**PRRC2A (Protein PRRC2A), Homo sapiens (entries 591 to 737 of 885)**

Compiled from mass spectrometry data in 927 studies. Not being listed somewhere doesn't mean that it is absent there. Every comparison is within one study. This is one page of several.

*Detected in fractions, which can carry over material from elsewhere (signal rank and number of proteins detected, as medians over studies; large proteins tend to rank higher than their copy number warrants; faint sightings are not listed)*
* hippocampus, lysis buffer extract [no. 1300 of 4300 (1 study)]
* rhabdomyosarcoma cells, membranes [no. 1300 of 4500 (1 study)]
* HEK293T cells, microsomes [no. 1600 of 6400 (1 study)]
* engineered vascular tissue, ECM-enriched extract (guanidine) [no. 2200 of 7800 (1 study)]

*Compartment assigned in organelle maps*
* nucleus [U2OS cells, NCI-H1568 cells, NCI-H1975 cells, NCI-H2009 cells, NCI-H727 cells]
* high-density nucleosol, including ribosome [HCC827 cells, MCF7 cells, NCI-H322 cells]

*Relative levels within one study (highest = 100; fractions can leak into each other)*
* liver sinusoidal endothelial cells 100, hepatic stellate cells 69, hepatocytes 26, Kupffer cells 14
* induced pluripotent stem cells 100, embryoid bodies 88, foreskin fibroblasts 56
* UT-7 cells 100, THP-1 cells 93, SET-2 cells 92, RS4;11 cells 89, down to HL-60 cells 40
* HEK293T cells 100, SK-N-AS cells 88, CAL-33 cells 85, Jurkat cells 47
* HLE cells 100, HLF cells 88, Hep3B cells 81, PH5CH hepatocytes 77, down to HuH-1 cells 32
* K562 cells 100, SK-MEL-147 cells 62, NCI-H1975 cells 61, BLM cells 55, down to Jurkat cells 34
* SW1990 cells 100, MIA PaCa-2 cells 61, PANC-1 cells 50, Panc 10.05 cells 37, down to AsPC-1 cells 20
* HLE cells 100, HLF cells 88, Hep3B cells 81, PH5CH cells 77, down to HuH-1 cells 32
* NCI-H23 cells culture medium 100, NCI-H1975 cells culture medium 61, NCI-H1437 cells culture medium 39
* fractions of neural stem cells: cytosol 100, whole 93, nucleus 47
* fractions of HEK293T cells: microsomes 100, whole 78, REEP5-positive ER membrane vesicles 49
* fractions of MDA-MB-231 cells: motile vesicles 100, large extracellular vesicles 96, blebbisomes 41, small extracellular vesicles 11

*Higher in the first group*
* thalidomide-degrader-resistant vs parental, in human A1847 ovarian cancer cells: 1.6x (n=4)
* EBV infection (2 days) vs uninfected, in primary B cells isolated from human peripheral blood and cultured: 1.5x (n=3)
* EBV infection (4 days) vs uninfected, in primary B cells isolated from human peripheral blood and cultured: 1.5x (n=3)
* EBV infection (7 days) vs uninfected, in primary B cells isolated from human peripheral blood and cultured: 1.4x (n=3)
* EBV infection (14 days) vs uninfected, in primary B cells isolated from human peripheral blood and cultured: 1.3x (n=3)
* BT-549 triple-negative breast cancer cells vs non-tumorigenic MCF-10A cells, in human BT-549 breast cancer cells vs human MCF-10A breast epithelial cells: 2.1x (n=9)
* colorectal cancer tumor vs adjacent normal tissue, in colon tissue from colorectal cancer patients: 1.8x (n=45)
* Httex1 72Q vs Httex1 16Q, in urea-soluble insoluble fraction of human HEK293 cells transfected with huntingtin exon 1 constructs: 4.4x (n=3)
* 50 µM mitragynine (24 h) vs DMSO vehicle, in human HT-29 colorectal adenocarcinoma cells: 2x (n=5)
* passage 0 vs day 17 of differentiation, in human induced pluripotent stem cells differentiated into keratinocytes in culture: 1.7x (n=5)
* hepatocellular carcinoma tumor vs adjacent non-tumor tissue, in liver tissue from patients with hepatocellular carcinoma: 2.8x (n=124)
* doxycycline-induced expanded PABPN1 (Ala16) vs vehicle, in soluble nuclear fraction of human MB135 myoblasts with inducible PABPN1 Ala16: 1.7x (n=3)
* MDA-MB-231 triple-negative breast cancer cells vs non-tumorigenic MCF-10A cells, in human MDA-MB-231 breast cancer cells vs human MCF-10A breast epithelial cells: 1.7x (n=9)
* formalin-fixed paraffin-embedded vs fresh frozen preservation, in WHO grade I meningioma tumour tissue from patients: 1.6x (n=8)
* 48 h after enzymatic dissociation vs undissociated monolayer, in human induced pluripotent stem cell-derived retinal pigment epithelium monolayers: 1.3x (n=3)

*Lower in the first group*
* PRDX6 knockdown vs control siRNA, in human A549 lung carcinoma cells: 1.8x (n=3)
* cortical organoids (IDMA medium) vs undifferentiated iPSCs, in 10-week cortical organoids differentiated from human induced pluripotent stem cells vs human induced pluripotent stem cells (UCLiOO017-A-1 line): 3.5x (n=3)
* cortical organoids (BrainPhys medium) vs undifferentiated iPSCs, in 10-week cortical organoids differentiated from human induced pluripotent stem cells vs human induced pluripotent stem cells (UCLiOO017-A-1 line): 25x (n=3)
* embryoid body differentiation vs undifferentiated stem cells, in embryoid bodies differentiated from human HS980 embryonic stem cells vs human HS980 embryonic stem cells: 1.3x (n=3)
* 5 µM FRB44 vs untreated, in patient-derived GNS166 glioma stem cells cultured as adherent neural stem cell cultures: 1.6x (n=4)
* NDUFB10 knockout vs wild type, in human HEK293T cells: 1.5x (n=3)
* MG132 vs DMSO in complete medium, in human HEK293T cells: 1.7x (n=4)
* MG132 vs DMSO in cysteine-free medium, in human HEK293T cells: 1.8x (n=4)
* day 7 vs day 0 of differentiation, in human imBMEP-A immortalized bone marrow erythroid progenitor cells: 4.5x (n=8)
* day 4 vs day 0 of neuronal differentiation, in H9 human embryonic stem cells differentiating into induced neurons by NGN2 induction: 1.4x (n=2)
* day 6 vs day 0 of neuronal differentiation, in H9 human embryonic stem cells differentiating into induced neurons by NGN2 induction: 1.4x (n=2)
* day 8 vs day 0 of neuronal differentiation, in H9 human embryonic stem cells differentiating into induced neurons by NGN2 induction: 1.4x (n=2)
* day 10 vs day 0 of neuronal differentiation, in H9 human embryonic stem cells differentiating into induced neurons by NGN2 induction: 1.4x (n=2)
* day 12 vs day 0 of neuronal differentiation, in H9 human embryonic stem cells differentiating into induced neurons by NGN2 induction: 1.5x (n=2)
* day 14 of neuronal induction vs undifferentiated iPSCs, in human iPSC-derived cells carrying doxycycline-inducible NGN2, cultured feeder-free: 2.2x (n=3)
* day 60 vs day 5 of maturation, cTnC D65A mutant, in human iPSC-derived cardiomyocytes: 13x (n=3)
* day 17 of differentiation vs day 0, in human induced pluripotent stem cells differentiated into keratinocytes in culture: 1.9x (n=5)
* day 7 of neuronal differentiation vs undifferentiated iPSCs, in human KOLF2.1J iPSCs differentiated into neurons in culture: 1.8x (n=5)
* day 10 of neuronal differentiation vs undifferentiated iPSCs, in human KOLF2.1J iPSCs differentiated into neurons in culture: 1.8x (n=5)
* day 14 of neuronal differentiation vs undifferentiated iPSCs, in human KOLF2.1J iPSCs differentiated into neurons in culture: 1.9x (n=5)
* day 21 of neuronal differentiation vs undifferentiated iPSCs, in human KOLF2.1J iPSCs differentiated into neurons in culture: 2.4x (n=5)
* day 28 of neuronal differentiation vs undifferentiated iPSCs, in human KOLF2.1J iPSCs differentiated into neurons in culture: 2.3x (n=5)
* day 5 vs day 0 of doxycycline-induced NGN3 differentiation, in human NGN3-inducible iPSC-derived neurons (NGN3m line) differentiated in culture: 1.6x (n=3)
* HSV-1 (MOI 0.1, 5 days) vs mock infection, in human iPSC-derived (KOLF2.1J) neurons differentiated for 21 days: 2.4x (n=3)
* HSV-1 (MOI 1, 5 days) vs mock infection, in human iPSC-derived (KOLF2.1J) neurons differentiated for 21 days: 2.2x (n=3)
* day 7 of differentiation vs day 0 iPSCs, in human Ff-I01 iPSCs differentiated into hepatocyte-like cells in 2D culture: 1.4x (n=3)
* day 13 of differentiation vs day 0 iPSCs, in human Ff-I01 iPSCs differentiated into hepatocyte-like cells in 2D culture: 1.4x (n=3)
* day 21 of differentiation vs day 0 iPSCs, in human Ff-I01 iPSCs differentiated into hepatocyte-like cells in 2D culture: 1.4x (n=3)
* apical-out suspension culture vs Matrigel culture, both in differentiation medium for 6 days, in human jejunal enteroids derived from adult stem cells: 1.8x (n=4)
* day 34 vs day 22 of differentiation, in kidney organoids differentiated from human induced pluripotent stem cells: 1.5x (n=3)
* LNCaP prostate cancer cells vs benign RWPE-1 cells, both in MEM, in human LNCaP prostate cancer cells vs human RWPE-1 benign prostate epithelial cells: 1.5x (n=3)
* co-culture with neural progenitor cells vs spheroids alone, in human MCF-7 breast cancer cells FACS-sorted from 3D spheroids: 1.4x (n=4)
* STARD7 shRNA knockdown vs control shRNA, in human MCF7 breast cancer cells: 1.6x (n=3)
* PMA vs untreated, in human MO3.13 oligodendroglial cell line: 1.6x (n=3)
* day 3 vs day 0 of neuronal induction, 2D culture, in human ReNcell neural stem cells differentiated into neurons: 1.7x (n=2)
* day 8 vs day 0 of neuronal induction, 2D culture, in human ReNcell neural stem cells differentiated into neurons: 1.9x (n=2)
* day 18 vs day 0 of neuronal induction, 2D culture, in human ReNcell neural stem cells differentiated into neurons: 2.2x (n=2)
* day 8 vs day 0 of neuronal induction, 3D culture, in human ReNcell neural stem cells differentiated into neurons: 1.6x (n=2)
* day 18 vs day 0 of neuronal induction, 3D culture, in human ReNcell neural stem cells differentiated into neurons: 2.4x (n=2)
* 20 nm ammonium gold nanoparticles (15 µg/mL, 24 h) vs untreated, in undifferentiated human THP-1 monocytic cells: 1.7x (n=3)
* PMA-differentiated M0 macrophages vs undifferentiated THP-1 monocytes, in PMA-differentiated human THP-1 macrophages vs human THP-1 cells: 1.8x (n=3)
* lytic reactivation vs latent, both UV-crosslinked, in XRNAX interphase extracts from KSHV-infected human TREx-BCBL1-RTA cells: 4.9x (n=2)

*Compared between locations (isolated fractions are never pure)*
* late vs early endosomes, infected without amphotericin B, in Homo sapiens A549 cells: 1.5x lower (n=3)
* nucleus vs cytoplasm in mock-infected cells, in Homo sapiens cultured cells: 1.5x higher (n=4)
* embryonic stem cells vs foreskin fibroblasts, in Homo sapiens: 4.4x higher (n=3)
* fibroblasts vs iPSCs, in Homo sapiens: 1.7x lower (n=3)
* microsomes vs cell lysate, in human HEK293T cells expressing cleavable epitope-tagged SEC61b: 1.3x higher (n=3)
* liver sinusoidal endothelial cells vs hepatocytes, in Homo sapiens: 3.5x higher (n=3)
* MoVes vs small EVs, in extracellular vesicles from human MDA-MB-231 breast cancer cells: 9x higher (n=3)
* nucleus vs whole cell input, in human neural stem cells: 1.7x lower (n=4)
* nucleus vs cytosol, in human neural stem cells: 2x lower (n=4)

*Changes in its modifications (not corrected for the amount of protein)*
* K35 acetylation (P48634): KANSL2 knockout vs wild type, in human JJN3 multiple myeloma cells: 1.5x higher (n=4)
* K489 acetylation (P48634): KANSL2 knockout vs wild type, in human JJN3 multiple myeloma cells: 1.6x higher (n=4)
* K502 acetylation (P48634): KANSL2 knockout vs wild type, in human JJN3 multiple myeloma cells: 1.5x higher (n=4)
* K641 GlyGly(K) remnant of ubiquitin and ISG15 conjugation (P48634): ISG15 knockdown vs control, in lipid droplets isolated from oleic acid-treated, Mycobacterium tuberculosis-infected human THP-1 macrophages: quantified only in Control (n=3)
* S1004 phosphorylation (P48634): 10% serum (10 min) vs untreated, in human BT-474 cells: 1.7x higher (n=4)
* S1004 phosphorylation (P48634): 10% serum (10 min) vs untreated, in human cardiac myocytes (HCM) in culture: 4.1x higher (n=4)
* S1004 phosphorylation (P48634): VEGFA (5 min) vs untreated, in human coronary artery endothelial cells in culture: 2.1x higher (n=4)
* S1004 phosphorylation (P48634): VEGFA (15 min) vs untreated, in human coronary artery endothelial cells in culture: 2.5x higher (n=4)
* S1004 phosphorylation (P48634): 10% serum (10 min) vs untreated, in human ML-1 cells: 3.6x higher (n=4)
* S1004 phosphorylation (P48634): DYRK1B-SFB overexpression (doxycycline, 36 h) vs DYRK1B control line, in human RPE1 epithelial cells: 1.6x lower (n=2)
* S1014 phosphorylation (P48634): DYRK1A(WT)-SFB overexpression vs parental, in human RPE-1 retinal pigment epithelial cells: 1.5x higher (n=4)
* S1014 phosphorylation (P48634): kinase-dead DYRK1A(K188R)-SFB vs wild-type DYRK1A-SFB overexpression, in human RPE-1 retinal pigment epithelial cells: 1.6x lower (n=4)
* S1014 phosphorylation (P48634): MRTX1257 (72 h) vs DMSO, in human SW837 colorectal cancer cells: 1.6x lower (n=4)
* S1085 phosphorylation (P48634): CT45 siRNA vs control siRNA, carboplatin, in human 59M ovarian cancer cells: 2.3x higher (n=4)
* S1085 phosphorylation (P48634): CRP-XL (10 µg/ml, 5 min) vs resting, in washed blood platelets from healthy adult volunteers: 2.4x higher (n=5)
* S1085 phosphorylation (P48634): 10% serum (10 min) vs untreated, in human cardiac myocytes (HCM) in culture: 1.9x higher (n=4)
* S1085 phosphorylation (P48634): hydrocortisone (2.75 µM, 48 h) vs vehicle, in human H1944 lung adenocarcinoma cells grown after hormone deprivation: 3.2x higher (n=3)
* S1085 phosphorylation (P48634): cisplatin for 24 h vs untreated, V5 control cells, in human OVCAR5 ovarian cancer cells: 2.5x higher (n=4)
* S1085 phosphorylation (P48634): cisplatin for 24 h vs untreated, V5-CT45 cells, in human OVCAR5 ovarian cancer cells: 4.2x higher (n=4)
* S1085 and/or S1092 phosphorylation (P48634): differentiated adipocytes (solvent) vs preadipocytes, in differentiated human SGBS adipocytes at day 12 vs human SGBS preadipocytes: 2.7x lower (n=4)
* S1089 phosphorylation (P48634): 30 min anti-IgM stimulation vs unstimulated, both with DMSO solvent, in human BL-2 Burkitt lymphoma cells: 1.3x lower (n=2)
* S1089 phosphorylation (P48634): MRTX1257 (24 h) vs DMSO, in human NCI-H358 lung cancer cells: 2.1x higher (n=4)
* S1089 phosphorylation (P48634): okadaic acid vs untreated, in human retinal pigment epithelial cells: 1.4x lower (n=3)
* S1089 phosphorylation (P48634): DYRK1A(WT)-SFB overexpression vs parental, in human RPE-1 retinal pigment epithelial cells: 1.5x higher (n=4)
* S1089 phosphorylation (P48634): kinase-dead DYRK1A(K188R)-SFB vs wild-type DYRK1A-SFB overexpression, in human RPE-1 retinal pigment epithelial cells: 1.6x lower (n=4)
* S1089 phosphorylation (P48634): 8 days vs 0 min of differentiation, in human pluripotent stem cells differentiating into cerebral organoids: 1.7x lower (n=4)
* S1089 phosphorylation (P48634): MRTX1257 (24 h) vs DMSO, in human SW837 colorectal cancer cells: 2.3x higher (n=4)
* S1089 phosphorylation (P48634): MRTX1257 (72 h) vs DMSO, in human SW837 colorectal cancer cells: 2.1x higher (n=4)
* S1092 phosphorylation (P48634): CT45 siRNA vs control siRNA, carboplatin, in human 59M ovarian cancer cells: 2.7x higher (n=4)
* S1092 phosphorylation (P48634): cisplatin for 24 h vs untreated, V5 control cells, in human OVCAR5 ovarian cancer cells: 2.4x higher (n=4)
* S1092 phosphorylation (P48634): okadaic acid vs untreated, in human retinal pigment epithelial cells: 1.4x lower (n=3)
* S1092 phosphorylation (P48634): 8 days vs 0 min of differentiation, in human pluripotent stem cells differentiating into cerebral organoids: 1.9x lower (n=4)
* S1106 phosphorylation (P48634): 10% serum (10 min) vs untreated, in human cardiac myocytes (HCM) in culture: 2.1x higher (n=4)
* S1106 phosphorylation (P48634): 10% serum (10 min) vs untreated, in human DLD-1 cells: 2.7x higher (n=4)
* S1110 phosphorylation (P48634): 10% serum (10 min) vs untreated, in human MIA PaCa-2 cells: 3.3x lower (n=4)
* S1110 phosphorylation (P48634): cisplatin for 24 h vs untreated, V5-CT45 cells, in human OVCAR5 ovarian cancer cells: 4x lower (n=4)
* S1110 phosphorylation (P48634): additional 10% serum (10 min) vs untreated, in human SU-DHL-4 cells: 71x higher (n=4)
* S1120 phosphorylation (P48634): MRTX1257 (24 h) vs DMSO, in human NCI-H358 lung cancer cells: 1.8x higher (n=4)
* S1120 phosphorylation (P48634): trametinib (1 µM, 2 h) vs DMSO, in human WM239a melanoma cells stably expressing BRAF V600E: 2.4x higher (n=4)
* S1147 phosphorylation (P48634): 10% serum (10 min) vs untreated, in human HaCaT cells: 1.8x lower (n=4)
* S1147 phosphorylation (P48634): FGF4 (1 h) vs untreated, in human MCF-7 breast cancer cells: 2x lower (n=3)
* S1147 phosphorylation (P48634): vvDD-IL2 vaccinia virus infection vs mock, in human PANC-1 pancreatic carcinoma cells: 1.4x lower (n=4)
* S1147 phosphorylation (P48634): LB-100 (4 µM, 12 h) vs untreated, in human SW-480 colorectal adenocarcinoma cells: 2.2x higher (n=4)
* S1219 phosphorylation (P48634): 30 min anti-IgM stimulation vs unstimulated, both with DMSO solvent, in human BL-2 Burkitt lymphoma cells: 1.9x higher (n=2)
* S1219 phosphorylation (P48634): 10% serum (10 min) vs untreated, in human cardiac myocytes (HCM) in culture: 1.5x higher (n=4)
* S1219 phosphorylation (P48634): 10% serum (10 min) vs untreated, in human DLD-1 cells: 1.8x higher (n=4)
* S1219 phosphorylation (P48634): osimertinib-resistant AZR3 vs sensitive parental, both treated with 50 nM osimertinib for 1 h, in human H1975 lung adenocarcinoma cells: 1.8x lower (n=3)
* S1219 phosphorylation (P48634): osimertinib-resistant AZR4 vs sensitive parental, both treated with 50 nM osimertinib for 1 h, in human H1975 lung adenocarcinoma cells: 1.8x lower (n=3)
* S1219 phosphorylation (P48634): MRTX1257 (24 h) vs DMSO, in human NCI-H358 lung cancer cells: 1.6x lower (n=4)
* S1219 phosphorylation (P48634): MRTX1257 (72 h) vs DMSO, in human NCI-H358 lung cancer cells: 1.3x lower (n=4)
* S1219 phosphorylation (P48634): activation for 6 h vs unstimulated, in human Jurkat T cells: 1.6x higher (n=3)
* S1219 phosphorylation (P48634): activation for 18 h vs unstimulated, in human Jurkat T cells: 2x higher (n=3)
* S1219 phosphorylation (P48634): 500 nM HSND80 (4 h) vs DMSO, in human MDA-MB-231 breast cancer cells: 1.7x lower (n=4)
* S1219 phosphorylation (P48634): 500 nM HSND80 (24 h) vs DMSO, in human MDA-MB-231 breast cancer cells: 1.9x lower (n=4)
* S1219 phosphorylation (P48634): MRTX1257 (24 h) vs DMSO, in human MIA PaCa-2 pancreatic cancer cells: 1.7x lower (n=4)
* S1219 phosphorylation (P48634): z-VAD-FMK added to carfilzomib vs carfilzomib alone, in human MM.1S multiple myeloma cells: 1.7x higher (n=3)
* S1219 phosphorylation (P48634): cisplatin for 24 h vs untreated, V5 control cells, in human OVCAR5 ovarian cancer cells: 2.7x lower (n=4)
* S1219 phosphorylation (P48634): cisplatin for 24 h vs untreated, V5-CT45 cells, in human OVCAR5 ovarian cancer cells: 2.9x lower (n=4)
* S1219 phosphorylation (P48634): USP7 inhibitor (2 h) vs untreated, in human retinal pigment epithelial cells: 1.4x higher (n=3)
* S1219 phosphorylation (P48634): differentiated adipocytes (solvent) vs preadipocytes, in differentiated human SGBS adipocytes at day 12 vs human SGBS preadipocytes: quantified only in preadipocytes (n=4)
* S1219 phosphorylation (P48634): SCF (8 min) vs untreated, in human skin-derived mast cells cultured from skin: 3.2x higher (n=3)
* S1219 phosphorylation (P48634): SCF (30 min) vs untreated, in human skin-derived mast cells cultured from skin: 6.4x higher (n=3)
* S1219 phosphorylation (P48634): SCF (8 min) vs untreated, in human skin-derived mast cells cultured from foreskin tissue: 3.9x higher (n=3)